**Soluble proteome of exponentially growing Pseudomonas aeruginosa PAO1 in LB medium (rows 1–448 of 2241)**

Pseudomonas aeruginosa PAO1, an opportunistic pathogen and model for bacterial RNA biology, was grown at 37 °C in LB medium to early exponential phase (OD600 0.3). Cells were washed, broken with glass beads in a buffer containing mild detergent, DNase and RNase inhibitor, and the lysate was cleared by centrifugation. This cleared lysate is the input material that was loaded onto glycerol gradients to profile native protein and RNA complexes.

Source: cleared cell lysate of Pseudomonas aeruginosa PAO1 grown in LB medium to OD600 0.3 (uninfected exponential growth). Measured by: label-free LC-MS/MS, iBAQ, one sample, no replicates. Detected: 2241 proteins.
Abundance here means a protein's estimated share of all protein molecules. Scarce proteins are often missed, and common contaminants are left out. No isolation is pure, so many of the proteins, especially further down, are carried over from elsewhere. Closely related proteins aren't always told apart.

Gene name	Accession	Protein	Abundance (%)
tufA	P09591	Elongation factor Tu	2.7
hupB	P05384	DNA-binding protein HU-beta	2.7
rplL	Q9HWC8	Large ribosomal subunit protein bL12	2
rpmD	Q9HWF3	Large ribosomal subunit protein uL30	1.4
groES	P30720	Co-chaperonin GroES	1.3
groEL	P30718	Chaperonin GroEL	1.2
rpsN	Q9HWE8	Small ribosomal subunit protein uS14	1.2
rpsU	Q9I5V8	Small ribosomal subunit protein bS21	1.2
rplX	Q9HWE6	Large ribosomal subunit protein uL24	1.2
acpP1	O54439	Acyl carrier protein 1	1.2
ndk	Q59636	Nucleoside diphosphate kinase	1.1
rplO	Q9HWF4	Large ribosomal subunit protein uL15	1
rplJ	Q9HWC7	Large ribosomal subunit protein uL10	1
PA0456	Q9I662	Probable cold-shock protein	1
rpsQ	Q9HWE4	Small ribosomal subunit protein uS17	1
rpsP	Q9HXP9	Small ribosomal subunit protein bS16	1
rplR	Q9HWF1	Large ribosomal subunit protein uL18	0.97
rpsM	Q9HWF7	Small ribosomal subunit protein uS13	0.96
rplV	Q9HWE0	Large ribosomal subunit protein uL22	0.96
rpmC	Q9HWE3	Large ribosomal subunit protein uL29	0.95
rplS	Q9HXQ2	Large ribosomal subunit protein bL19	0.94
rplP	Q9HWE2	Large ribosomal subunit protein uL16	0.94
rpmH	P29436	Large ribosomal subunit protein bL34	0.92
rpmG	Q9HTN9	Large ribosomal subunit protein bL33	0.91
rpsG	Q9HWD1	Small ribosomal subunit protein uS7	0.85
fusA	Q9HWD2	Elongation factor G 1	0.84
rplB	Q9HWD8	Large ribosomal subunit protein uL2	0.82
rpmB	Q9HTN8	Large ribosomal subunit protein bL28	0.82
tsf	O82851	Elongation factor Ts	0.81
rplF	Q9HWF0	Large ribosomal subunit protein uL6	0.8
rplM	Q9HVY2	Large ribosomal subunit protein uL13	0.78
rpsJ	Q9HWD4	Small ribosomal subunit protein uS10	0.77
rpmE	Q9HUD0	Large ribosomal subunit protein bL31	0.77
rplY	Q9HVC4	Large ribosomal subunit protein bL25	0.77
rplU	Q9HVL6	Large ribosomal subunit protein bL21	0.76
rpsH	Q9HWE9	Small ribosomal subunit protein uS8	0.71
rplA	Q9HWC6	Large ribosomal subunit protein uL1	0.71
sodB	P53641	Superoxide dismutase [Fe]	0.7
rpsE	Q9HWF2	Small ribosomal subunit protein uS5	0.69
rplI	Q9HUN2	Large ribosomal subunit protein bL9	0.67
rplQ	O52761	Large ribosomal subunit protein bL17	0.67
ahpC	Q9I6Z3	Alkyl hydroperoxide reductase C	0.65
rpsA	Q9HZ71	Small ribosomal subunit protein bS1	0.63
rplW	Q9HWD7	Large ribosomal subunit protein uL23	0.62
rpsR	Q9HUN0	Small ribosomal subunit protein bS18	0.61
rpsS	Q9HWD9	Small ribosomal subunit protein uS19	0.59
rplE	Q9HWE7	Large ribosomal subunit protein uL5	0.59
sucC	P53593	Succinate--CoA ligase [ADP-forming] subunit beta	0.59
sucD	Q51567	Succinate--CoA ligase [ADP-forming] subunit alpha	0.59
rpsB	O82850	Small ribosomal subunit protein uS2	0.58
rpsD	O52759	Small ribosomal subunit protein uS4	0.58
rplN	Q9HWE5	Large ribosomal subunit protein uL14	0.58
rpsF	Q9HUM9	Small ribosomal subunit protein bS6	0.56
rplC	Q9HWD5	Large ribosomal subunit protein uL3	0.55
rpsI	Q9HVY3	Small ribosomal subunit protein uS9	0.55
rplT	Q9I0A2	Large ribosomal subunit protein bL20	0.52
rpsC	Q9HWE1	Small ribosomal subunit protein uS3	0.52
rpsO	Q9HV58	Small ribosomal subunit protein uS15	0.5
rpmA	Q9HVL7	Large ribosomal subunit protein bL27	0.5
rplD	Q9HWD6	Large ribosomal subunit protein uL4	0.46
trxA	Q9X2T1	Thioredoxin	0.45
tig	Q9I2U2	Trigger factor	0.45
rplK	Q9HWC5	Large ribosomal subunit protein uL11	0.44
rpmF	Q9HZN4	Large ribosomal subunit protein bL32	0.43
efp	Q9HZZ2	Elongation factor P	0.42
dnaK	Q9HV43	Chaperone protein DnaK	0.39
PA5339	Q9HTL9	RidA family protein	0.39
cspA	P95459	Major cold shock protein CspA	0.37
PA3533	Q9HY77	Glutaredoxin	0.36
rpoA	O52760	DNA-directed RNA polymerase subunit alpha	0.35
rpsK	Q9HWF8	Small ribosomal subunit protein uS11	0.35
ppa	Q9HWZ6	Inorganic pyrophosphatase	0.34
accB	P37799	Biotin carboxyl carrier protein of acetyl-CoA carboxylase	0.34
pilA	P04739	Type IV major pilin protein PilA	0.32
rpsT	Q9HVM1	Small ribosomal subunit protein bS20	0.32
fabG	O54438	3-oxoacyl-[acyl-carrier-protein] reductase FabG	0.3
eno	Q9HXZ5	Enolase	0.29
PA3309	Q9HYT5	Usp domain-containing protein	0.29
PA5285	Q9HTR9	Transcriptional regulator SutA RNAP-binding domain-containing protein	0.29
acnB	Q9I2V5	Aconitate hydratase B	0.27
sucB	Q9I3D2	Dihydrolipoyllysine-residue succinyltransferase component of 2-oxoglutarate dehydrogenase complex	0.27
fliC	P72151	B-type flagellin	0.26
PA5046	Q9HUD3	Malic enzyme	0.26
etfA	Q9HZP7	Electron transfer flavoprotein subunit alpha	0.25
fabB	Q9I3B2	Beta-ketoacyl-ACP synthase I	0.25
ppiB	Q9I2U9	Peptidyl-prolyl cis-trans isomerase	0.25
frr	O82853	Ribosome-recycling factor	0.25
azu	P00282	Azurin	0.24
grpE	Q9HV42	Protein GrpE	0.24
PA3529	Q9HY81	Thioredoxin peroxidase	0.23
rpoB	Q51561	DNA-directed RNA polymerase subunit beta	0.23
greA	Q9HV46	Transcription elongation factor GreA	0.23
lpdG	Q9I3D1	Dihydrolipoyl dehydrogenase	0.23
fdxA	Q9HY07	Ferredoxin 1	0.22
atpD	Q9HT20	ATP synthase subunit beta	0.21
rpsL	Q9HWD0	Small ribosomal subunit protein uS12	0.21
rpoZ	Q9HTM1	DNA-directed RNA polymerase subunit omega	0.21
infA	P65116	Translation initiation factor IF-1	0.21
etfB	Q9HZP6	Electron transfer flavoprotein subunit beta	0.21
fabD	G3XCZ6	Malonyl CoA-acyl carrier protein transacylase	0.21
atpA	Q9HT18	ATP synthase subunit alpha	0.2
PA3940	Q9HX76	Probable DNA binding protein	0.2
PA4738	Q9HV61	UPF0337 protein PA4738	0.2
secB	Q9HU56	Protein-export protein SecB	0.2
icd	Q9I0L5	Isocitrate dehydrogenase	0.2
rpoC	Q9HWC9	DNA-directed RNA polymerase subunit beta'	0.2
purA	Q9HUM6	Adenylosuccinate synthetase	0.18
tpx	P57668	Thiol peroxidase	0.18
fabV	Q9HZP8	Enoyl-[acyl-carrier-protein] reductase [NADH]	0.18
aceE	Q59637	Pyruvate dehydrogenase E1 component	0.17
PA3001	Q9HZK4	Glyceraldehyde-3-phosphate dehydrogenase	0.17
ahcY	Q9I685	Adenosylhomocysteinase	0.17
infC	Q9I0A0	Translation initiation factor IF-3	0.17
PA0423	Q9I690	UPF0312 protein PA0423	0.17
adk	Q9HXV4	Adenylate kinase	0.16
davT	Q9I6M4	5-aminovalerate aminotransferase DavT	0.16
metK	Q9I5Z0	S-adenosylmethionine synthase	0.16
iscU	Q9HXI9	Iron-sulfur cluster assembly scaffold protein IscU	0.15
fba	Q9I5Y1	Fructose-bisphosphate aldolase	0.15
pnp	Q9HV59	Polyribonucleotide nucleotidyltransferase	0.15
PA1830	Q9I2R5	SCP2 domain-containing protein	0.15
idh	Q9I0L4	Isocitrate dehydrogenase	0.15
pyrG	Q9HXZ4	CTP synthase	0.15
nusA	Q9HV54	Transcription termination/antitermination protein NusA	0.15
glyA3	Q9HVI7	Serine hydroxymethyltransferase 3	0.14
fpr	Q9HYK7	Ferredoxin--NADP reductase	0.14
aotJ	G3XD47	L-arginine-binding protein	0.14
accC	P37798	Biotin carboxylase	0.14
guaB	Q9HXM5	Inosine-5-monophosphate dehydrogenase	0.14
nusG	Q9HWC4	Transcription termination/antitermination protein NusG	0.13
dksA	G3XD14	RNA polymerase-binding transcription factor DksA	0.13
PA2667	Q9I0H1	MvaT DNA-binding domain-containing protein	0.13
mvaT	Q9HW86	MvaT	0.13
htpG	Q9I3C5	Chaperone protein HtpG	0.13
typA	Q9HU67	Regulatory protein TypA	0.13
minD	Q9HYZ6	Cell division inhibitor MinD	0.13
aspA	Q9HTD7	Aspartate ammonia-lyase	0.13
carA	P38098	Carbamoyl phosphate synthase small chain	0.13
bfrB	Q9HY79	Bacterioferritin BfrB	0.13
aceF	Q59638	Dihydrolipoyllysine-residue acetyltransferase component of pyruvate dehydrogenase complex	0.13
nrdA	Q9I4I1	Ribonucleoside-diphosphate reductase	0.13
sdhA	Q9I3D5	Succinate dehydrogenase flavoprotein subunit	0.13
gcvH2	Q9HTX6	Glycine cleavage system H protein 2	0.12
PA0962	Q9I4Z7	Probable dna-binding stress protein	0.12
PA1159	Q9I4H8	Probable cold-shock protein	0.12
aspC	P72173	Aspartate aminotransferase	0.12
lpxC	P47205	UDP-3-O-acyl-N-acetylglucosamine deacetylase	0.12
fur	Q03456	Ferric uptake regulation protein	0.12
dnaN	Q9I7C4	Beta sliding clamp	0.12
PA4463	Q9HVV5	Ribosome hibernation promoting factor	0.12
ribH	Q9HWX5	6,7-dimethyl-8-ribityllumazine synthase	0.12
tktA	Q9I5Y8	Transketolase	0.12
atpF	Q9HT16	ATP synthase subunit b	0.12
PA4333	Q9HW68	Fumarate hydratase class I	0.12
mreB	Q9HVU0	Rod shape-determining protein MreB	0.12
ppnP	Q9I3E3	Pyrimidine/purine nucleoside phosphorylase	0.11
ilvC	Q9HVA2	Ketol-acid reductoisomerase (NADP(+))	0.11
aspS	Q51422	Aspartate--tRNA(Asp/Asn) ligase	0.11
ssb	P40947	Single-stranded DNA-binding protein	0.11
lysS	Q9HXU0	Lysine--tRNA ligase	0.11
purC	Q9I4W0	Phosphoribosylaminoimidazole-succinocarboxamide synthase	0.11
sucA	Q9I3D3	Oxoglutarate dehydrogenase (succinyl-transferring)	0.11
pckA	Q9HTZ7	Phosphoenolpyruvate carboxykinase (ATP)	0.11
PA4453	Q9HVW4	Toluene tolerance protein	0.11
fabA	O33877	3-hydroxydecanoyl-[acyl-carrier-protein] dehydratase	0.1
PA2659	Q9I0H9	PepSY domain-containing protein	0.1
PA4395	Q9HW11	Cyclic di-GMP-binding protein PA4395	0.1
rph	P50597	Ribonuclease PH	0.1
PA3040	Q9HZG8	DUF883 domain-containing protein	0.1
nrdB	Q9I4I2	Ribonucleoside-diphosphate reductase subunit beta	0.1
iscS	Q9HXI8	Cysteine desulfurase IscS	0.1
PA2331	Q9I1E7	CMD domain-containing protein	0.1
guaA	Q9HXM6	GMP synthase [glutamine-hydrolyzing]	0.1
prs	Q9HVC5	Ribose-phosphate pyrophosphokinase	0.099
csrA	O69078	Translational regulator CsrA	0.099
ychF	Q9HVC2	Ribosome-binding ATPase YchF	0.097
gatC	Q9HVT9	Glutamyl-tRNA(Gln) amidotransferase subunit C	0.097
accA	Q9HXZ2	Acetyl-coenzyme A carboxylase carboxyl transferase subunit alpha	0.096
dapD	G3XD76	2,3,4,5-tetrahydropyridine-2,6-dicarboxylate N-succinyltransferase	0.096
PA5245	Q9HTU9	Glyoxalase	0.095
serA	Q9I6H5	2-oxoglutarate reductase	0.095
arcB	P08308	Ornithine carbamoyltransferase, catabolic	0.093
PA3440	Q9HYG6	DUF1244 domain-containing protein	0.091
arcA	P13981	Arginine deiminase	0.091
murA	Q9HVW7	UDP-N-acetylglucosamine 1-carboxyvinyltransferase	0.091
infB	Q9HV55	Translation initiation factor IF-2	0.091
PA2318	Q9I1F7	Cupin_3 domain-containing protein	0.09
PA3647	Q9HXY5	Skp-like protein	0.09
hemL	P48247	Glutamate-1-semialdehyde 2,1-aminomutase	0.089
sdhB	Q9I3D4	Succinate dehydrogenase (quinone)	0.089
ftsZ	P47204	Cell division protein FtsZ	0.089
dapA	Q9I4W3	4-hydroxy-tetrahydrodipicolinate synthase	0.089
purB	Q9I0K9	Adenylosuccinate lyase	0.089
accD	Q9HZA7	Acetyl-coenzyme A carboxylase carboxyl transferase subunit beta	0.088
PA5505	Q9HT68	Probable TonB-dependent receptor	0.088
argG	Q9HY84	Argininosuccinate synthase	0.088
pgk	Q9I5Y4	Phosphoglycerate kinase	0.087
chiC	Q9I1H5	Chitinase	0.087
PA4645	Q9HVE7	Probable purine/pyrimidine phosphoribosyl transferase	0.086
PA4739	Q9HV60	BON domain-containing protein	0.085
gltA	P14165	Citrate synthase	0.084
carB	P38100	Carbamoyl phosphate synthase large chain	0.083
suhB	Q9HXI4	Nus factor SuhB	0.083
cpoB	G3XDB2	Cell division coordinator CpoB	0.083
ilvE	O86428	Branched-chain-amino-acid aminotransferase	0.082
PA3441	Q9HYG5	Probable molybdopterin-binding protein	0.08
rho	Q9HTV1	Transcription termination factor Rho	0.08
rne	Q9HZM8	Ribonuclease E	0.08
tyrS2	Q9I5Q3	Tyrosine--tRNA ligase 2	0.079
proS	Q9I502	Proline--tRNA ligase	0.078
rnk	Q9HTS6	Nucleoside diphosphate kinase regulator	0.078
PA0950	Q9I508	Arsenate reductase	0.077
aruC	O30508	Succinylornithine transaminase/acetylornithine aminotransferase	0.076
ppsA	Q9I2W9	Phosphoenolpyruvate synthase	0.075
fklB	Q9HVL2	Peptidyl-prolyl cis-trans isomerase	0.074
phhB	P43335	Pterin-4-alpha-carbinolamine dehydratase	0.074
wbpB	G3XD23	UDP-N-acetyl-2-amino-2-deoxy-D-glucuronate oxidase	0.074
clpX	Q9I2U0	ATP-dependent Clp protease ATP-binding subunit ClpX	0.073
PA0856	Q9I585	DUF2059 domain-containing protein	0.072
atpC	Q9HT21	ATP synthase epsilon chain	0.071
pilH	P43501	Protein PilH	0.071
wbpI	G3XD61	UDP-2,3-diacetamido-2,3-dideoxy-D-glucuronate 2-epimerase	0.071
davD	Q9I6M5	Glutarate-semialdehyde dehydrogenase	0.071
PA4595	Q9HVJ1	Probable ATP-binding component of ABC transporter	0.071
pykA	Q9HW72	Pyruvate kinase	0.071
purM	Q9I513	Phosphoribosylformylglycinamidine cyclo-ligase	0.07
nadE	Q9HUP3	NH(3)-dependent NAD(+) synthetase	0.07
rsfS	Q9HX22	Ribosomal silencing factor RsfS	0.069
rdgC	Q9HYX7	Recombination-associated protein RdgC	0.069
glnS	Q9I2U8	Glutamine--tRNA ligase	0.068
dsbA	P0C2B2	Thiol:disulfide interchange protein DsbA	0.068
wbpA	G3XD94	UDP-N-acetyl-D-glucosamine 6-dehydrogenase	0.068
pyrE	P50587	Orotate phosphoribosyltransferase	0.068
nfuA	Q9I2P8	Fe/S biogenesis protein NfuA	0.067
recA	P08280	Protein RecA	0.067
def	Q9I7A8	Peptide deformylase	0.067
atpH	Q9HT17	ATP synthase subunit delta	0.067
PA4495	Q9HVS6	DUF541 domain-containing protein	0.067
ppiC2	Q9HWK5	Peptidylprolyl isomerase	0.066
glnA	Q9HU65	Glutamine synthetase	0.066
rpoD	P26480	RNA polymerase sigma factor RpoD	0.065
gatA	Q9HVT8	Glutamyl-tRNA(Gln) amidotransferase subunit A	0.065
PA4558	Q9HVM6	Peptidyl-prolyl cis-trans isomerase	0.065
PA5312	Q9HTP2	Probable aldehyde dehydrogenase	0.064
arcC	P13982	Carbamate kinase	0.064
purE	P72157	N5-carboxyaminoimidazole ribonucleotide mutase	0.064
panB2	Q9HV70	3-methyl-2-oxobutanoate hydroxymethyltransferase 2	0.063
hitA	Q9HVA8	Ferric iron-binding periplasmic protein HitA	0.061
fdx	Q51383	2Fe-2S ferredoxin	0.061
argS	Q9HUC8	Arginine--tRNA ligase	0.061
PA2575	Q9I0R1	Nitroreductase domain-containing protein	0.061
PA3435	Q9HYH1	Uncharacterized protein PA3435	0.06
asd	Q51344	Aspartate-semialdehyde dehydrogenase	0.06
glnK	Q9HTR6	Nitrogen regulatory protein P-II 2	0.059
PA3295	Q9HYU8	Probable HIT family protein	0.059
PA1342	Q9I402	L-glutamate/L-aspartate-binding protein	0.059
trxB1	Q9I0M2	Thioredoxin reductase	0.059
hfq	Q9HUM0	RNA-binding protein Hfq	0.059
fabY	Q9HU15	Beta-ketoacyl-[acyl-carrier-protein] synthase FabY	0.059
PA0388	Q9I6A7	DUF4426 domain-containing protein	0.059
PA0102	Q9I730	Carbonic anhydrase	0.058
purD	Q9HUV8	Phosphoribosylamine--glycine ligase	0.057
surA	Q9I5U3	Chaperone SurA	0.057
tpiA	Q9HV51	Triosephosphate isomerase	0.057
fabF1	G3XDA2	3-oxoacyl-[acyl-carrier-protein] synthase 2	0.057
PA5148	Q9HU36	Probable Fe(2+)-trafficking protein	0.057
hcp1	Q9I747	Protein hcp1	0.056
hemB	Q59643	Delta-aminolevulinic acid dehydratase	0.056
PA3202	Q9HZ38	YCII domain-containing protein	0.056
PA5201	Q9HTY8	S1 motif domain-containing protein	0.056
lysC	O69077	Aspartokinase	0.056
ptpA	Q9HZM6	Protein-tyrosine-phosphatase	0.056
prfB	E1JGJ8	Peptide chain release factor 2	0.056
PA4429	Q9HVY6	Probable cytochrome c1	0.053
PA4441	Q9HVX4	Z-ring associated protein G	0.053
spuD	Q9I6J1	Putrescine-binding periplasmic protein SpuD	0.053
PA0588	Q9I5U9	AAA_PrkA domain-containing protein	0.053
cysI	Q9I2Q7	Sulfite reductase	0.053
PA2980	Q9HZM4	UPF0434 protein PA2980	0.052
PA3450	Q9HYF6	Thioredoxin peroxidase	0.052
rmlB	Q9HU24	dTDP-glucose 4,6-dehydratase	0.052
glyQ	Q9I7B7	Glycine--tRNA ligase alpha subunit	0.052
hslU	Q9HUC5	ATP-dependent protease ATPase subunit HslU	0.052
gpmI	Q9HU53	2,3-bisphosphoglycerate-independent phosphoglycerate mutase	0.052
speE1	Q9X6R0	Polyamine aminopropyltransferase 1	0.051
PA0039	Q9I793	DUF1161 domain-containing protein	0.051
PA0329	Q9I6G2	UPF0339 protein PA0329	0.051
clpP1	Q9I2U1	ATP-dependent Clp protease proteolytic subunit 1	0.051
ileS	Q9HVM4	Isoleucine--tRNA ligase	0.051
xpt	Q9HTQ6	Xanthine phosphoribosyltransferase	0.051
PA5005	Q9HUG0	Probable carbamoyl transferase	0.05
PA3286	Q9HYV7	Beta-ketodecanoyl-[acyl-carrier-protein] synthase	0.05
valS	Q9HXH0	Valine--tRNA ligase	0.05
thrS	Q9I099	Threonine--tRNA ligase	0.049
imm2	Q06579	Pyocin-S2 immunity protein	0.049
yajC	Q9HXI0	Sec translocon accessory complex subunit YajC	0.049
wbpE	Q9HZ76	UDP-2-acetamido-2-deoxy-3-oxo-D-glucuronate aminotransferase	0.048
metF	Q9I687	Methylenetetrahydrofolate reductase	0.048
pheT	Q9I0A4	Phenylalanine--tRNA ligase beta subunit	0.048
atpG	Q9HT19	ATP synthase gamma chain	0.047
leuS	Q9HX33	Leucine--tRNA ligase	0.047
PA1228	Q9I4B0	Uncharacterized protein	0.047
PA3313	Q9HYT1	PBPb domain-containing protein	0.046
dcd	Q9HYC9	dCTP deaminase	0.046
purH	Q9HUV9	Bifunctional purine biosynthesis protein PurH	0.046
serS	Q9I0M6	Serine--tRNA ligase	0.046
alaS	Q9I553	Alanine--tRNA ligase	0.045
PA0315	Q9I6H6	DUF4399 domain-containing protein	0.045
slyD	Q9I5A3	Peptidyl-prolyl cis-trans isomerase	0.045
cycB	Q9HTQ4	Cytochrome c5	0.045
obg	Q9HVL8	GTPase Obg	0.045
gatB	Q9HVT7	Aspartyl/glutamyl-tRNA(Asn/Gln) amidotransferase subunit B	0.045
bcp	Q9I4W5	Thioredoxin peroxidase	0.045
PA0387	Q9I6A8	dITP/XTP pyrophosphatase	0.045
rmlC	Q9HU21	dTDP-4-dehydrorhamnose 3,5-epimerase	0.044
gyrB	Q9I7C2	DNA gyrase subunit B	0.044
PA1746	Q9I2Z1	Macro domain-containing protein	0.044
kdsA	Q9ZFK4	2-dehydro-3-deoxyphosphooctonate aldolase	0.044
PA1750	Q9I2Y7	Phospho-2-dehydro-3-deoxyheptonate aldolase	0.044
nusB	Q9HWX6	Transcription antitermination protein NusB	0.044
PA1053	Q9I4S1	Rick_17kDa_Anti domain-containing protein	0.044
PA4611	Q9HVH9	DUF465 domain-containing protein	0.043
glyS	Q9I7B8	Glycine--tRNA ligase beta subunit	0.043
crc	G3XDB0	Exodeoxyribonuclease III	0.043
speE2	Q9HV34	Polyamine aminopropyltransferase 2	0.043
argJ	Q9HW04	Arginine biosynthesis bifunctional protein ArgJ	0.043
clpB	Q9HVN5	Chaperone protein ClpB	0.043
deaD	Q9I003	ATP-dependent RNA helicase DeaD	0.043
phoP	Q9I4F9	Two-component response regulator PhoP	0.043
secA	Q9LCT3	Protein translocase subunit SecA	0.042
PA3801	Q9HXJ6	TPR_21 domain-containing protein	0.042
serC	Q9HZ66	Phosphoserine aminotransferase	0.042
gmhA	Q9HVZ0	Phosphoheptose isomerase	0.042
PA3664	Q9HXX5	ArsC family reductase	0.042
PA2805	Q9I038	Chromosome partitioning protein ParA	0.042
PA0122	Q9I710	Hemolysin	0.042
pyrH	O82852	Uridylate kinase	0.042
dnaJ	Q9HV44	Chaperone protein DnaJ	0.042
gyrA	P48372	DNA gyrase subunit A	0.042
mucD	G3XD20	Periplasmic serine endoprotease DegP-like	0.041
trpS	Q9HVX6	Tryptophan--tRNA ligase	0.041
PA0758	Q9I5H1	HDOD domain-containing protein	0.041
cbpD	Q9I589	Chitin-binding protein CbpD	0.041
purF	Q51342	Amidophosphoribosyltransferase	0.041
PA0943	Q9I515	Dehydrogenase	0.04
PA3611	Q9HY15	Secreted protein	0.04
dacC	G3XD74	Serine-type D-Ala-D-Ala carboxypeptidase	0.04
gloA1	Q9HY85	Lactoylglutathione lyase	0.04
upp	Q9HVE6	Uracil phosphoribosyltransferase	0.04
grx	Q9HU55	Glutaredoxin	0.04
ispB	Q9HVL5	Octaprenyl-diphosphate synthase	0.04
katA	O52762	Catalase A	0.04
hom	P29365	Homoserine dehydrogenase	0.04
braC	P21175	Leucine-, isoleucine-, valine-, threonine-, and alanine-binding protein	0.039
phzB2	Q9S508	Phenazine biosynthesis protein PhzB2	0.039
PA5225	Q9HTW5	UPF0149 protein PA5225	0.039
PA2953	Q9HZP5	Electron transfer flavoprotein-ubiquinone oxidoreductase	0.039
fadA	Q9HZJ3	3-ketoacyl-CoA thiolase	0.039
ptsN	Q9HVV4	Nitrogen regulatory protein	0.039
cobW	Q9HZQ2	Zinc chaperone CobW	0.039
pheS	Q9I0A3	Phenylalanine--tRNA ligase alpha subunit	0.039
minE	Q9HYZ5	Cell division topological specificity factor	0.038
PA0900	G3XCX8	Topoisomerase II	0.038
fabZ	Q9HXY7	3-hydroxyacyl-[acyl-carrier-protein] dehydratase FabZ	0.038
PA5076	Q9HUA7	Probable binding protein component of ABC transporter	0.038
PA1533	Q9I3I0	Nucleoid-associated protein PA1533	0.038
potD	Q9HY16	Putrescine/cadaverine-binding protein	0.038
purL	Q9HXN2	Phosphoribosylformylglycinamidine synthase	0.037
PA4701	Q9HV96	APH domain-containing protein	0.037
dapB	P38103	4-hydroxy-tetrahydrodipicolinate reductase	0.037
map	Q9HXY1	Methionine aminopeptidase	0.037
speC	Q9HVQ3	Ornithine decarboxylase	0.037
gltX	Q9XCL6	Glutamate--tRNA ligase	0.037
PA3347	Q9HYP8	STAS domain-containing protein	0.036
hisG	Q9HVW8	ATP phosphoribosyltransferase	0.036
argC	Q9I5Q9	N-acetyl-gamma-glutamyl-phosphate reductase	0.036
galU	Q9I291	UTP--glucose-1-phosphate uridylyltransferase	0.036
folD	Q9I2U6	Bifunctional protein FolD	0.036
PA4451	Q9HVW6	BolA family transcriptional regulator	0.035
erpA	Q9I5Q6	Iron-sulfur cluster insertion protein ErpA	0.035
PA4907	Q9HUQ6	Probable short-chain dehydrogenase	0.035
oprI	P11221	Major outer membrane lipoprotein	0.034
PA2854	Q9HZZ0	YkuD domain-containing protein	0.034
truB	P72154	tRNA pseudouridine synthase B	0.034
sdhD	Q9I3D6	Succinate dehydrogenase hydrophobic membrane anchor subunit	0.034
tolB	P50601	Tol-Pal system protein TolB	0.034
pilG	P46384	Protein PilG	0.034
dsbC	G3XD17	Thiol:disulfide interchange protein	0.034
PA1833	Q9I2R2	Probable oxidoreductase	0.034
fbp	Q9HU73	Fructose-1,6-bisphosphatase class 1	0.033
ribB	Q9HWX4	3,4-dihydroxy-2-butanone 4-phosphate synthase	0.033
PA3731	Q9HXR1	PspA/IM30 family protein	0.033
sthA	P57112	Soluble pyridine nucleotide transhydrogenase	0.033
cheY	Q51455	Chemotaxis protein CheY	0.032
ftsA	P47203	Cell division protein FtsA	0.032
algC	P26276	Phosphomannomutase/phosphoglucomutase	0.032
ubiE	Q9HUC0	Ubiquinone/menaquinone biosynthesis C-methyltransferase UbiE	0.032
sspB	Q9HVY8	Stringent starvation protein B	0.032
hupA	Q9HTL0	DNA-binding protein HU-alpha	0.032
PA0317	Q9I6H4	FAD-binding PCMH-type domain-containing protein	0.032
PA4644	Q9HVE8	Cupin fold metalloprotein WbuC cupin domain-containing protein	0.032
rpe	Q9I5T1	Ribulose-phosphate 3-epimerase	0.032
cysS	Q9I2U7	Cysteine--tRNA ligase	0.032
PA1772	Q9I2W7	Putative 4-hydroxy-4-methyl-2-oxoglutarate aldolase	0.032
pmpR	Q51423	Transcriptional regulatory protein PmpR	0.032
clpP2	Q9HYR9	ATP-dependent Clp protease proteolytic subunit 2	0.031
zapE	Q9HVX7	Cell division protein ZapE	0.031
PA3808	Q51384	Uncharacterized protein PA3808	0.031
PA4352	Q9HW49	UspA domain-containing protein	0.031
PA4431	Q9HVY4	Ubiquinol-cytochrome c reductase iron-sulfur subunit	0.031
tal	Q9I047	Transaldolase	0.031
ohr	Q9HZZ3	Organic hydroperoxide resistance protein	0.031
hisS	Q9HXJ5	Histidine--tRNA ligase	0.031
thiG	Q9I6B4	Thiazole synthase	0.031
dhcA	Q9I2B0	3-oxoadipate CoA-transferase	0.031
iscA	Q9HXJ0	Iron-binding protein IscA	0.031
fadB	Q9HZJ2	Fatty acid oxidation complex subunit alpha	0.031
spdH	Q9HXS8	Spermidine dehydrogenase, SpdH	0.03
proA	Q9HX20	Gamma-glutamyl phosphate reductase	0.03
PA4923	P48636	Cytokinin riboside 5'-monophosphate phosphoribohydrolase	0.03
lysA	P19572	Diaminopimelate decarboxylase	0.03
thrC	P29363	Threonine synthase	0.03
oprH	G3XD11	PhoP/Q and low Mg2+ inducible outer membrane protein H1	0.03
secG	Q9HV52	Protein-export membrane protein SecG	0.03
PA1464	G3XD72	Probable purine-binding chemotaxis protein	0.03
wbpD	G3XD01	UDP-2-acetamido-3-amino-2,3-dideoxy-D-glucuronate N-acetyltransferase	0.03
rmlD	Q9HU23	dTDP-4-dehydrorhamnose reductase	0.03
hisA	Q9HU43	1-(5-phosphoribosyl)-5-[(5-phosphoribosylamino)methylideneamino] imidazole-4-carboxamide isomerase	0.029
nadA	Q9I4W9	Quinolinate synthase	0.029
adhC	Q9HY01	S-(hydroxymethyl)glutathione dehydrogenase	0.029
glpD	P52111	Glycerol-3-phosphate dehydrogenase	0.029
ubiG	Q9HZ63	Ubiquinone biosynthesis O-methyltransferase	0.029
gcvT	Q9HTX5	Aminomethyltransferase	0.029
PA0506	Q9I612	Probable acyl-CoA dehydrogenase	0.029
spuC	Q9I6J2	Putrescine--pyruvate aminotransferase	0.029
opgG	Q9HUA5	Glucans biosynthesis protein G	0.028
PA3796	Q9HXK1	DUF937 domain-containing protein	0.028
PA3967	Q9HX49	Globin domain-containing protein	0.028
phaF	Q9HUC3	Polyhydroxyalkanoate synthesis protein PhaF	0.028
speH	Q9HV35	S-adenosylmethionine decarboxylase proenzyme	0.028
ftnA	Q9HWF9	Bacterial ferritin	0.028
roxR	Q9HVS8	RoxR	0.028
PA3785	Q9HXL0	Copper chaperone PCu(A)C	0.028
PA1677	Q9I348	Isochorismatase domain-containing protein	0.028
mqo1	Q9HYF4	Probable malate:quinone oxidoreductase 1	0.027
PA2765	Q9I078	Dyp-type peroxidase C-terminal domain-containing protein	0.027
PA2631	Q9I0K7	Probable acetyl transferase	0.027
PA3998	Q9X6V8	UPF0250 protein PA3998	0.027

Elongation factor Tu, the nucleoid protein HU-beta and many ribosomal proteins of both subunits lead the list, together with EF-G, EF-Ts and the GroEL/GroES chaperonin, as expected for fast-growing cells devoting much of their protein to translation. Acyl carrier protein, nucleoside diphosphate kinase, Fe superoxide dismutase and the peroxiredoxin AhpC are also among the most abundant. Insoluble material was removed before analysis, so integral membrane proteins are likely under-represented.